**RNASEL – 2-5A-dependent ribonuclease, Homo sapiens**

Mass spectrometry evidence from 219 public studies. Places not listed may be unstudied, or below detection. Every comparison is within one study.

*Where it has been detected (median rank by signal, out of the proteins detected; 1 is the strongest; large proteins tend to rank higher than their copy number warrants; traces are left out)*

mesangial cells; rank 1200 of 6800 (1 study)
synovial membrane; rank 1400 of 7000 (1 study)
MCF7 and T47D cells; rank 1600 of 7400 (1 study)
pleura; rank 1500 of 5500 (1 study)
intestinal epithelial cell monolayers; rank 1800 of 5500 (1 study)
THP-1 macrophages (Homo sapiens with Vaccinia virus); rank 2100 of 7200 (1 study)
Calu-3 cells (Homo sapiens with Severe acute respiratory syndrome coronavirus 2); rank 2400 of 7400 (1 study)
tear fluid; rank 1600 of 3200 (2 studies, 1200 to 2100)
blood platelets; rank 1800 of 3700 (2 studies, 1700 to 1800)
K029A cells; rank 2700 of 6600 (1 study)
kidney tubular epithelial cells; rank 3200 of 9200 (1 study)
platelets; rank 2000 of 3500 (4 studies, 1400 to 2600)
bone marrow plasma cells; rank 2600 of 5900 (1 study)
HFFF-TERT fibroblasts (Homo sapiens with human cytomegalovirus); rank 2900 of 7300 (1 study)
OCI-AML3 cells; rank 2400 of 5200 (2 studies, 2000 to 2900)
MEL202 R625G-DEG cells; rank 3000 of 7900 (1 study)
AML cells; rank 2600 of 6200 (2 studies, 1100 to 4200)
1BR3-hTERT cells; rank 2900 of 7400 (1 study)
neutrophils; rank 1900 of 3000 (3 studies, 1400 to 2300)
sperm; rank 2500 of 5000 (1 study)
JJN-3 cells; rank 3300 of 8400 (1 study)
NALM-6 cells; rank 3300 of 8100 (1 study)
iPSC-derived microglia; rank 2900 of 6500 (1 study)
vertebra bone marrow; rank 2700 of 5400 (1 study)
ML-2 cells; rank 2800 of 5800 (1 study)
THP-1 macrophages; rank 2800 of 5500 (4 studies, 2000 to 3900)
SEM cells; rank 3400 of 8100 (1 study)
peripheral blood mononuclear cells; rank 3000 of 6300 (3 studies, 2300 to 3200)
Ramos cells; rank 3100 of 6700 (2 studies, 3000 to 3300)
blood neutrophils; rank 2500 of 4200 (6 studies, 1800 to 3100)
foreskin fibroblasts; rank 3300 of 7200 (1 study)
HFFF2 cells; rank 3100 of 6700 (1 study)
fibroblasts (Homo sapiens with Murine respirovirus); rank 3300 of 7300 (1 study)
pelvis; rank 2900 of 5400 (1 study)
adrenal gland; rank 3200 of 6300 (1 study)
esophagus; rank 3100 of 6000 (1 study)
SKM-1 cells; rank 3100 of 6000 (1 study)
OCI-Ly1 cells; rank 3600 of 7900 (1 study)
NB1 cells; rank 3700 of 8300 (2 studies, 1200 to 6200)
HaCaT cells (Homo sapiens with Human alphaherpesvirus 1); rank 3300 of 6600 (1 study)
THP-1 cells (Homo sapiens with Semliki Forest virus); rank 2900 of 4900 (1 study)
A549 cells (Homo sapiens with Influenza A virus); rank 3800 of 8800 (2 studies, 3500 to 4100)
pancreatic tumor; rank 3700 of 8200 (2 studies, 3600 to 3800)
iPSC-derived retinal pigment epithelium; rank 3600 of 7600 (1 study)
A-498 cells; rank 3600 of 7400 (1 study)
KBM-7 cells; rank 3600 of 7500 (1 study)
heart left ventricle; rank 3100 of 5300 (2 studies, 1100 to 5100)
MCF7 cells; rank 3800 of 7800 (7 studies, 2200 to 5900)
skin-derived mast cells; rank 2700 of 4100 (1 study)
THP-1 cells; rank 3400 of 6100 (7 studies, 1700 to 4500)
MDA-MB-468 cells; rank 4000 of 8800 (2 studies, 3700 to 4300)
kidney cortex; rank 3400 of 6200 (1 study)
cancer-associated fibroblasts; rank 3500 of 6400 (1 study)
nasal mucosa; rank 2800 of 4000 (1 study)
pelvis bone marrow; rank 3200 of 5500 (1 study)
SIG-M5 cells; rank 3300 of 5800 (1 study)
22Rv1 cells; rank 3800 of 7300 (1 study)
OCI-AML5 cells; rank 3400 of 5900 (1 study)
K562 cells; rank 3800 of 7600 (8 studies, middle half 3500 to 4400)
coronary artery smooth muscle cells; rank 2800 of 4000 (1 study)
CD34+ hematopoietic stem/progenitor cells; rank 3700 of 7000 (1 study)
soleus muscle; rank 3400 of 5800 (1 study)
MM6 cells; rank 3500 of 5900 (1 study)
lung; rank 4500 of 9800 (2 studies)
glioblastoma cells; rank 3900 of 7200 (1 study)
melanoma cells; rank 3900 of 7400 (1 study)
LPS141 cells; rank 4100 of 8200 (1 study)
organotypic epidermis; rank 3700 of 6700 (1 study)
nasal epithelium ALI culture (Homo sapiens with Severe acute respiratory syndrome coronavirus 2); rank 3000 of 4300 (1 study)
OCI-AML2 cells; rank 3600 of 6100 (1 study)
head and neck squamous cell carcinoma tumor; rank 4400 of 9200 (1 study)
fibroblasts; rank 3900 of 7000 (2 studies, 3300 to 4600)
osteoblasts; rank 3900 of 7100 (1 study)
urothelial cells; rank 4100 of 7500 (1 study)
RS4;11 cells; rank 3600 of 5800 (1 study)
RKO cells; rank 3900 of 7000 (1 study)
MM.1S cells; rank 3900 of 7000 (3 studies, 2400 to 4900)
iPSC-derived macrophages; rank 4000 of 7200 (2 studies, 2400 to 5600)
A549 cells (Homo sapiens with Simian adenovirus Y25 with Severe acute respiratory syndrome coronavirus 2); rank 3800 of 6400 (1 study)
SD-1 cells; rank 3600 of 5700 (1 study)
mammary xenograft tumor (Homo sapiens with Mus musculus); rank 4300 of 8100 (1 study)
urothelial cells (Homo sapiens with BK polyomavirus); rank 4100 of 7500 (1 study)
T47D cells; rank 4000 of 6900 (1 study)
HL-60 cells; rank 3600 of 5700 (1 study)
monocyte-derived macrophages; rank 3700 of 5800 (2 studies)
midbrain organoids; rank 3800 of 6300 (1 study)
Jurkat cells; rank 4200 of 7500 (7 studies, 3200 to 5400)
U1 cells (Homo sapiens with Human immunodeficiency virus 1); rank 3900 of 6400 (1 study)
U-937 cells; rank 3800 of 6100 (4 studies, 1300 to 4100)
NCI-H929 cells; rank 4500 of 8500 (1 study)
vertebra; rank 3700 of 5700 (1 study)
MD55A3 cells; rank 4400 of 7700 (1 study)
SUM159PT cells; rank 4000 of 6400 (2 studies, 3800 to 4100)
mesenchymal stem cells; rank 4100 of 6900 (2 studies, 3500 to 4800)
MOLM-13 cells; rank 4400 of 7600 (2 studies, 3400 to 5300)
HFFF2 cells (Homo sapiens with Human betaherpesvirus 5); rank 4100 of 6800 (1 study)
SK-MEL-28 cells; rank 5200 of 11000 (1 study)
Mono-Mac-6 cells; rank 3900 of 6000 (1 study)
bone marrow mesenchymal stem cells; rank 4200 of 7100 (1 study)
WM239A cells; rank 4200 of 7200 (1 study)
PLB-985 cells; rank 3900 of 5900 (1 study)
renal proximal tubular epithelial cells; rank 4400 of 7500 (1 study)
A549-hACE2 cells; rank 4100 of 6700 (1 study)
A549-hACE2 cells (Homo sapiens with Severe acute respiratory syndrome coronavirus 2); rank 4100 of 6700 (1 study)
H460 cells; rank 4100 of 6500 (1 study)
A549 cells; rank 4400 of 7400 (9 studies, middle half 4100 to 4800)
BT-20 cells; rank 4600 of 8100 (1 study)
MCF10A cells; rank 4600 of 8400 (2 studies, 4300 to 4900)
EOL-1 cells; rank 3900 of 5900 (1 study)
renal proximal tubular epithelial cells (Homo sapiens with BK polyomavirus); rank 4500 of 7500 (1 study)
MV4-11 cells; rank 4400 of 7000 (4 studies, 3500 to 5800)
IMR-90 cells; rank 4700 of 8100 (1 study)
HEK293 cells; rank 4900 of 8700 (5 studies, 3400 to 6400)
KG-1 cells; rank 4100 of 6000 (1 study)
valve interstitial cells; rank 4600 of 7600 (1 study)
giant cell tumor of bone cells; rank 4400 of 7000 (1 study)
HCT116 cells; rank 5300 of 9900 (2 studies, 4900 to 5600)
Ewing sarcoma cells; rank 4600 of 7300 (1 study)
articular chondrocytes; rank 4600 of 7200 (1 study)
kidney tubulointerstitium; rank 4400 of 6800 (1 study)
A375 cells; rank 4900 of 8100 (3 studies, 4100 to 5100)
D283 Med cells; rank 5300 of 9600 (1 study)
leukemic stem/progenitor cells; rank 4800 of 7800 (1 study)
HEK293T cells; rank 5000 of 8100 (5 studies, 2700 to 6900)
kidney; rank 4500 of 6400 (1 study)
cancer cell lines; rank 4600 of 6600 (1 study)
HT-29 cells; rank 5100 of 8300 (2 studies, 3600 to 6600)
skin organoid epidermis; rank 4800 of 7100 (1 study)
LS180 cells; rank 5900 of 11000 (1 study)
cultured breast cell line; rank 4800 of 6900 (1 study)
prefrontal cortex; rank 5300 of 8500 (1 study)
breast; rank 4900 of 7300 (1 study)
SaOS-2 cells; rank 4800 of 7000 (1 study)
DAOY cells; rank 4800 of 7000 (1 study)
liver; rank 5000 of 7500 (2 studies, 4800 to 5200)
A431 cells; rank 5200 of 7900 (1 study)
Merkel cell carcinoma xenograft tumor (Homo sapiens with Mus musculus); rank 6000 of 11000 (1 study)
HFFF-TERT fibroblasts (Homo sapiens with Human betaherpesvirus 5); rank 5200 of 7800 (1 study)
HMy2.C1R cells; rank 5200 of 7700 (1 study)
MDA-MB-231 cells; rank 5200 of 7700 (1 study)
microglia; rank 5000 of 7200 (1 study)
mobilized peripheral blood CD34+ cells; rank 5400 of 8300 (1 study)
SK-MEL-2 cells; rank 5400 of 8000 (1 study)
TT cells; rank 5600 of 8100 (1 study)
OPM-2 cells; rank 5600 of 8100 (1 study)
HaCaT cells; rank 5700 of 8400 (3 studies, 3400 to 5700)
U2OS cells; rank 5800 of 8700 (2 studies, 4700 to 7000)
HT-1080 cells; rank 6000 of 8900 (1 study)
embryoid bodies; rank 6100 of 8900 (1 study)
NCI-H660 cells; rank 6400 of 9500 (1 study)

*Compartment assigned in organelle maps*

nucleus (UniProt gives cytoplasm and mitochondrion); U2OS cells, Flp-In 293 cells, CFBE41o- cells
cytosol; SGBS adipocytes, iNeurons

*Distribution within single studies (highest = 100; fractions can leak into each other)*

haematopoietic and lymphoid cancer cell lines 100, kidney cancer cell lines 84, breast cancer cell lines 77, skin cancer cell lines 70, down to soft tissue cancer cell lines 19
HCC1954 cells 100, SK-BR-3 cells 97, LCC2 cells 95, HCC70 cells 86, down to BT-549 cells 42
T47D cells 100, HCC1419 cells 99, MCF7 cells 90, BT-20 cells 82, down to CAL-51 cells 37
SUM185PE cells 100, MDA-MB-468 cells 82, MDA-MB-453 cells 78, HCC1937 cells 57, down to BT-549 cells 30
foreskin fibroblasts 100, induced pluripotent stem cells 14, embryoid bodies 7
OCI-AML3 cells 100, ML-2 cells 50, SKM-1 cells 43, THP-1 cells 39, down to Kasumi-1 cells 6
COG-LL-402h cells 100, TALL-104 cells 77, ALL-PO cells 67, MHH-CALL-3 cells 63, down to KARPAS-45 cells 20
LPS141 cells 100, K562 cells 89, Jurkat cells 88, MCF7 cells 65, down to SK-MEL-147 cells 24

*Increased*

BRAF-inhibitor-resistant A375R vs parental A375, both DMSO-treated — BRAF-inhibitor-resistant human A375R melanoma cells selected with PLX4032 vs human A375 melanoma cells — 1.5x (n=4)
gefitinib (48 h) vs untreated, both with control siRNA — human A431 epidermoid carcinoma cells — 1.3x (n=3)
bleomycin (60 ug/mL, 72 h) vs DMSO control — human A549 lung adenocarcinoma cells — 1.6x (n=5)
osteogenic induction for 14 days vs growth medium (day 0), mock control cells — human ASC/TERT1 adipose-derived mesenchymal stem cells carrying an empty vector — 2.9x (n=3)
osteogenic induction for 14 days vs growth medium (day 0), control shRNA cells — human ASC/TERT1 adipose-derived mesenchymal stem cells carrying a control shRNA vector — 2.9x (n=3)
SARS-CoV-2 infection (24 h) vs mock — human Calu-3 cells — 1.3x (n=3)
covalent PIN1 inhibitor CL41 vs DMSO — cultured human cells — 2x (n=2)
covalent PIN1 inhibitor CL71 vs DMSO — cultured human cells — 1.5x (n=2)
covalent PIN1 inhibitor CL74 vs DMSO — cultured human cells — 1.4x (n=2)
embryoid body differentiation vs undifferentiated stem cells — embryoid bodies differentiated from human HS980 embryonic stem cells vs human HS980 embryonic stem cells — 1.3x (n=3)
orthochromatic stage vs polychromatophilic stage — FACS-sorted erythroid cells from in vitro differentiation of human CD34+ hematopoietic stem and progenitor cells — 1.5x (n=4)
neoplastic parenchyma vs histologically healthy acinar parenchyma — microdissected parenchymal regions of pancreas from pancreatic ductal adenocarcinoma patients — 6.7x (n=9)
auxin-induced UPF1 depletion (12 h) vs DMSO — human HCT116 cells with auxin-inducible degron-tagged UPF1 — 1.8x (n=3)
auxin-induced UPF1 depletion (24 h) vs DMSO — human HCT116 cells with auxin-inducible degron-tagged UPF1 — 2.1x (n=4)
ATP5F1B knockout vs wild type — human HEK293 cells — 1.6x (n=3)
14 days on 3D PDMS scaffolds vs day 0 — CD34-positive hematopoietic stem cells from mobilized peripheral blood of healthy donors, expanded in vitro — 2x (n=4)
elesclomol with CuCl2 vs vehicle (DMSO) — human HT-1080 fibrosarcoma cells — 1.3x (n=3)
RSL3 vs vehicle (DMSO) — human HT-1080 fibrosarcoma cells — 1.4x (n=3)
Inflachromene (5 days) vs untreated — proliferative early-passage human IMR90 lung fibroblasts — 1.5x (n=3)
hydrogen peroxide (2 h, lysed 24 h later) vs untreated — proliferative early-passage human IMR90 lung fibroblasts — 1.5x (n=3)
induced hepatocytes vs iPSCs, both control — induced hepatocytes differentiated from human iPSCs in culture vs human induced pluripotent stem cells — quantified only in iHep control (n=5)
day 1 vs day 0 of neuronal differentiation — H9 human embryonic stem cells differentiating into induced neurons by NGN2 induction — 1.6x (n=2)
day 2 vs day 0 of neuronal differentiation — H9 human embryonic stem cells differentiating into induced neurons by NGN2 induction — 2.1x (n=2)
day 4 vs day 0 of neuronal differentiation — H9 human embryonic stem cells differentiating into induced neurons by NGN2 induction — 2.1x (n=2)
day 6 vs day 0 of neuronal differentiation — H9 human embryonic stem cells differentiating into induced neurons by NGN2 induction — 2x (n=2); this study has 3 more such comparisons
day 17 of differentiation vs day 0 — human induced pluripotent stem cells differentiated into keratinocytes in culture — 1.7x (n=5)
day 7 of neuronal differentiation vs undifferentiated iPSCs — human KOLF2.1J iPSCs differentiated into neurons in culture — 2.7x (n=5)
day 10 of neuronal differentiation vs undifferentiated iPSCs — human KOLF2.1J iPSCs differentiated into neurons in culture — 2.6x (n=5)
day 14 of neuronal differentiation vs undifferentiated iPSCs — human KOLF2.1J iPSCs differentiated into neurons in culture — 2.9x (n=5)
day 21 of neuronal differentiation vs undifferentiated iPSCs — human KOLF2.1J iPSCs differentiated into neurons in culture — 3.2x (n=5)
day 28 of neuronal differentiation vs undifferentiated iPSCs — human KOLF2.1J iPSCs differentiated into neurons in culture — 4.1x (n=5)
day 9 of differentiation vs day 0 iPSCs — human Ff-I01 iPSCs differentiated into hepatocyte-like cells in 2D culture — 2x (n=3)
day 11 of differentiation vs day 0 iPSCs — human Ff-I01 iPSCs differentiated into hepatocyte-like cells in 2D culture — 1.6x (n=3)
day 13 of differentiation vs day 0 iPSCs — human Ff-I01 iPSCs differentiated into hepatocyte-like cells in 2D culture — 2.1x (n=3)
day 17 of differentiation vs day 0 iPSCs — human Ff-I01 iPSCs differentiated into hepatocyte-like cells in 2D culture — 3.3x (n=2)
day 21 of differentiation vs day 0 iPSCs — human Ff-I01 iPSCs differentiated into hepatocyte-like cells in 2D culture — 7.1x (n=3)
apical-out suspension culture vs Matrigel culture, both in differentiation medium for 6 days — human jejunal enteroids derived from adult stem cells — 3.6x (n=4)
compound T (48 h) vs DMSO — human LNCaP cells — 1.5x (n=3)
FGF2 (24 h) vs control — human MCF-7 breast cancer cells — quantified only in FGF2 24 h (n=3)
FGF4 (24 h) vs control — human MCF-7 breast cancer cells — quantified only in FGF4 24 h (n=3)
long-term estrogen-deprived (LTED) cells in their own estrogen-free medium vs parental cells in normal medium — human MCF7 breast cancer cells — 1.7x (n=3)
palbociclib (7 days) vs DMSO, in serum-containing medium — human MDA-MB-231 breast cancer cells — 1.3x (n=2)
palbociclib (7 days) vs DMSO, serum-free medium for the last 24 h — human MDA-MB-231 breast cancer cells — 1.4x (n=3)
3 nM carfilzomib (16 h) vs DMSO — human OPM2 multiple myeloma cells — 1.8x (n=3)
RMC-7977 (168 h) vs DMSO — human PANC-1 pancreatic cancer cells — 1.7x (n=3)
day 3 vs day 0 of neuronal induction, 2D culture — human ReNcell neural stem cells differentiated into neurons — 1.5x (n=2)
day 8 vs day 0 of neuronal induction, 2D culture — human ReNcell neural stem cells differentiated into neurons — 2.1x (n=2)
day 18 vs day 0 of neuronal induction, 2D culture — human ReNcell neural stem cells differentiated into neurons — 2x (n=2)
day 3 vs day 0 of neuronal induction, 3D culture — human ReNcell neural stem cells differentiated into neurons — 1.5x (n=2); this study has 2 more such comparisons
CTCF degradation by IAA (48 h) vs untreated — human SEM B-cell acute lymphoblastic leukemia cells carrying an auxin-inducible degron on CTCF — 1.3x (n=3)
differentiation for 10 days vs undifferentiated, wild type — human SH-SY5Y neuroblastoma cells — 4x (n=3)
CDS2 knockout vs control sgRNA — human SK-MEL-2 melanoma cells — 1.5x (n=4)
500 nM decitabine vs untreated — human SKOV3-IP1 ovarian cancer cells — quantified only in decitabine (n=3)
2% DMSO vs N2B27 medium without DMSO — human naive pluripotent stem cells differentiated in 2D culture toward trophectoderm — 2.6x
DON plus prostratin vs untreated — human U1 promonocytic cells latently infected with HIV-1 — 1.4x (n=3)
temozolomide for 3 days vs untreated — human U251 glioblastoma cells under continuous temozolomide treatment — 1.6x (n=5)
temozolomide for 6 days vs untreated — human U251 glioblastoma cells under continuous temozolomide treatment — 1.8x (n=5)
reconditioning with whole blood vs decellularized — tissue-engineered human veins — 1.9x (n=15)

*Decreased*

22Rv1 prostate cancer cells vs benign RWPE-1 cells, both in MEM — human 22Rv1 prostate cancer cells vs human RWPE-1 benign prostate epithelial cells — 2.4x (n=3)
CR-1-31-B (10 nM, 36 h) vs DMSO — BRAF-inhibitor-resistant human A375R melanoma cells selected with PLX4032 — 1.9x (n=4)
NDUFS2 knockout vs wild type — human HEK293T cells — 1.6x (n=3)
FAM134A/B/C, TEX264 and CCPG1 quintuple knockout vs wild type — day-12 induced neurons derived from human H9 embryonic stem cells — 1.5x (n=3)
CCPG1 loss added to FAM134A/B/C and TEX264 quadruple knockout (quintuple vs quadruple knockout) — day-12 induced neurons derived from human H9 embryonic stem cells — 1.5x (n=3)
iPSC 201B7 vs parental dermal fibroblasts — human induced pluripotent stem cells 201B7 vs human dermal fibroblasts HDF1388 in culture — quantified only in Fibroblasts (n=3)
heat shock (1 h recovery) vs mock shock — NP-40-soluble proteins of human K562 cells — 1.4x (n=3)
heat shock (2 h recovery) vs mock shock — NP-40-soluble proteins of human K562 cells — 1.3x (n=3)
imatinib-resistant ImR vs parental K562, both drug-free — human K562 chronic myeloid leukemia cells and their imatinib-resistant derivative ImR — 2.6x (n=4)
LNCaP prostate cancer cells vs benign RWPE-1 cells, both in MEM — human LNCaP prostate cancer cells vs human RWPE-1 benign prostate epithelial cells — 3.3x (n=3)
large cell neuroendocrine carcinoma vs adenocarcinoma — early-stage non-small cell lung cancer tumours — 1.3x (n=10)
tamoxifen-resistant (TAMR) vs parental, both serum-starved and unstimulated — human MCF7 breast cancer cells — 1.7x (n=3)
100 nM crenolanib vs DMSO control — extracellular vesicles secreted by human MOLM-14 acute myeloid leukemia cells — 1.4x (n=3)
10 nM crenolanib plus 50 nM HPI-1 vs DMSO control — extracellular vesicles secreted by human MOLM-14 acute myeloid leukemia cells — 1.4x (n=3)
48 h after enzymatic dissociation vs undissociated monolayer — human induced pluripotent stem cell-derived retinal pigment epithelium monolayers — 1.3x (n=3)
KSFM vs MEM culture medium in RWPE-1 cells — human RWPE-1 benign prostate epithelial cells — 2.1x (n=3)
rosiglitazone vs DMSO (8 days) — in vitro differentiated human SGBS adipocytes — 1.8x (n=3)
10 µM TBBPA vs DMSO (8 days) — in vitro differentiated human SGBS adipocytes — 1.9x (n=4)
temozolomide for 21 days vs untreated — human U251 glioblastoma cells under continuous temozolomide treatment — 1.6x (n=5)
TBXT-inhibiting DARPin D4 vs control DARPin E3_5, both with non-targeting sgRNA — human UM-Chor1 chordoma cells expressing Cas9 — 1.5x (n=3)

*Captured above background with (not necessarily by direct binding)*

FLAG-AK2 pull-down vs empty vector pull-down, both SDA crosslinked in cells — anti-FLAG pull-downs from human 293 cells transfected with FLAG-AK2 vs anti-FLAG pull-downs from human 293 cells transfected with empty vector — 2.4x (n=3)
2'5'OA vs ATP — nucleic acid affinity pull-downs from lysates of human THP-1 cells — 73000x (n=4)

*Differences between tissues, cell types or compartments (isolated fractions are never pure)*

nucleus vs cytosol, resting cells — Homo sapiens CD4+ T cells — 3.7x lower (n=3)
membrane/organelle fraction vs cytosol, resting cells — Homo sapiens CD4+ T cells — 2.5x lower (n=3)
fibroblasts vs iPSCs — Homo sapiens — 7.1x higher (n=3)
HT-29 cells vs iPSCs — Homo sapiens — 3x higher (n=3)
skull vs pelvis — Homo sapiens — 1.6x lower (n=15)

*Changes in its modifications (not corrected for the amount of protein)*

K642 acetylation (Q05823): KANSL2 knockout vs wild type — human JJN3 multiple myeloma cells — 1.6x lower (n=4)
K684 acetylation (Q05823): KANSL2 knockout vs wild type — human JJN3 multiple myeloma cells — 1.6x lower (n=4)